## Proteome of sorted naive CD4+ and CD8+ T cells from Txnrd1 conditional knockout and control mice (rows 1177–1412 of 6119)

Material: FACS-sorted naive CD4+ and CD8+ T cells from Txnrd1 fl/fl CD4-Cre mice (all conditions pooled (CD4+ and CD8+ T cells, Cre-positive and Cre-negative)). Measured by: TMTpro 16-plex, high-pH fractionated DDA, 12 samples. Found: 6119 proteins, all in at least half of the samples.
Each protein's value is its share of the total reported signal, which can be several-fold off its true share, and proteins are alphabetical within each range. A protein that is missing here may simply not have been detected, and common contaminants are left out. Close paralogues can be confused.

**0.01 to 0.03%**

• Abcf2
• Acaa1a/Acaa1b
• Acsl4
• Acss1
• Ago2
• Akap8
• Aldh3a2
• Alyref
• Anapc5
• Ap1g1
• Ap1m1
• Ap2m1
• Api5
• Apobec3
• Aprt
• Arfgap2
• Arhgap25
• Arpc3
• Atp5if1
• Bcat2
• Birc6
• Brix1
• Btf3
• Bzw1
• C1qbp
• Cab39
• Camk4
• Capns1
• Capza2
• Cbr1
• Ccdc88b
• Cd247
• Cd3g
• Cd5
• Cdk9
• Chd1
• Chd3
• Chd8
• Chtop
• Cisd2
• Clpx
• Cnbp
• Cnp
• Cox5a
• Cpne1
• Cpsf3
• Cpsf6
• Crkl
• Crnkl1
• Csnk2a1
• Cstf3
• Cul3
• Cul4b
• Cwc15
• Cycs
• Dbi
• Ddx54
• Dnajb1
• Dnajb6
• Dnajc7
• Dnmt3a
• Dnpep
• Dnttip2
• Dpp4
• Ebna1bp2
• Echs1
• Ecpas
• Eefsec
• Efl1
• Eif2a
• Eif3d
• Eif3f
• Elac2
• Emc1
• Emg1
• Ep400
• Epb41
• Etf1
• Etfdh
• Exosc4
• Faf2
• Fip1l1
• Fkbp8
• Flii
• Gak
• Galk1
• Galnt1
• Galnt2
• Gar1
• Gatad2a
• Gbp2
• Gimap9
• Gmps
• Gnb2
• Gnl2
• Gpx4
• Gsn
• Gtf3c1
• Gusb
• H2-Ab1
• Hacd3
• Hdac2
• Hdgf
• Idh3b
• Ipo9
• Isg20l2
• Itpr1
• Kbtbd11
• Kdm2a
• Kif2c
• Lck
• Ldhb
• Lig3
• Lsm2
• Luc7l
• Luc7l3
• Map4k1
• Mfap1b/Mfap1a
• Mia3
• Morf4l1
• Mre11
• Mrpl37
• Mtch2
• Mtdh
• Myg1
• Nap1l1
• Ncapd3
• Ncapg
• Ncapg2
• Ncaph
• Nckap1l
• Ncor1
• Ndufa10
• Ndufs3
• Niban1
• Nit2
• Nol11
• Nomo1
• Nr3c1
• Nvl
• Ociad1
• Pak1ip1
• Pcbp2
• Pcca
• Pdcd6
• Pde12
• Phf3
• Phf5a
• Pik3r1
• Plcg1
• Pmpcb
• Polr1a
• Ppil2
• Ppp2r2a
• Ppp2r5d
• Ppp4r3a
• Ppt1
• Prim2
• Prkcsh
• Prkd2
• Prpf3
• Psma2
• Psmb3
• Psmd5
• Pspc1
• Ptpn1
• Ptpn11
• Rab10
• Rab14
• Rbbp5
• Rbm12
• Rbm19
• Rbm26
• Rbm28
• Rfc2
• Rhog
• Rnf20
• Rnmt
• Rnps1
• Rpl36a
• Rprd1b
• Rras2
• Rtf1
• Runx1
• S100a4
• Safb2
• Sec24c
• Seh1l
• Senp7
• Septin6
• Sf1
• Sf3a2
• Sh3bgrl
• Sh3gl1
• Skap1
• Slc44a2
• Slfn1
• Slk
• Smarcb1
• Snx12
• Srm
• Srsf10
• Stap1
• Stat3
• Syne3
• Tbc1d15
• Tbl1x
• Tcea1
• Tfrc
• Thoc3
• Thyn1
• Tmed7
• Tmed9
• Tomm22
• Tomm34
• Tomm40
• Tpx2
• Tsn
• Tsnax
• Tyms
• Uba7
• Ubqln1
• Uqcrq
• Usp14
• Usp39
• Utp14a
• Vps13c
• Vps26b
• Vps29
• Vrk3
• Wasf2
• Wdr18
• Ywhab
• Yy1
• Zc3h14
• Znf207